Title: Fecal metabolites of Swiss Webster mice mono-colonized with Anaerostipes sp. versus germ-free

Germ-free adult male Swiss Webster mice were colonized with a single Anaerostipes strain, a human gut anaerobe of the Lachnospiraceae, and sampled nine days later alongside germ-free controls. Feces were profiled by hydrophilic interaction chromatography mass spectrometry with identification against a library of authentic standards.

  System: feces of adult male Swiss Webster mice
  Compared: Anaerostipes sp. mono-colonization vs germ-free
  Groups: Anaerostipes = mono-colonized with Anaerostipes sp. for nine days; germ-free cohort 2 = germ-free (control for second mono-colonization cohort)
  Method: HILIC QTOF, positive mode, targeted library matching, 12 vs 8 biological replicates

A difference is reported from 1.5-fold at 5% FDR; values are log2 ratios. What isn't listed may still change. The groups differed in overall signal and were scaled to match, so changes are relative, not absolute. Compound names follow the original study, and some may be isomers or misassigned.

Of 77 compounds tested, 1 was higher and 1 lower in “Anaerostipes” than in “germ-free cohort 2”.

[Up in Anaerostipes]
  N-Acetylputrescine: +2.5, 12/12 agree

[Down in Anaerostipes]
  Glucosamine: -4.6, 12/12 agree

Very few library compounds differ from germ-free feces in this positive-mode panel. Glucosamine is lower and N-acetylputrescine higher, and the same two shifts appear in mice carrying other gut bacteria.